Title: MGEA5, Protein O-GlcNAcase in Gallus gallus

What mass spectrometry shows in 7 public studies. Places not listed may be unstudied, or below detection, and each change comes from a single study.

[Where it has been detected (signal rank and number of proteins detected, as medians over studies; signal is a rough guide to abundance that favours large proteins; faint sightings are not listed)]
  chondrogenic micromass culture — rank 630 of 5900 (1 study)
  bursa of Fabricius (Gallus gallus with Reticuloendotheliosis virus) — rank 1000 of 5600 (1 study)
  brain — rank 1200 of 6300 (1 study)
  midbrain — rank 1300 of 5800 (1 study)
  DT40 cells — rank 1600 of 5100 (2 studies, 1400 to 1900)
  liver — rank 2900 of 5300 (1 study)

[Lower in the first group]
  day 15 vs day 1 of chondrogenic culture, in chondrogenic micromass cultures from chicken embryonic limb bud chondroprogenitor cells: 1.6-fold (n=3)
  day 6 vs day 1 of chondrogenic culture, in chondrogenic micromass cultures from chicken embryonic limb bud chondroprogenitor cells: 1.6-fold (n=3)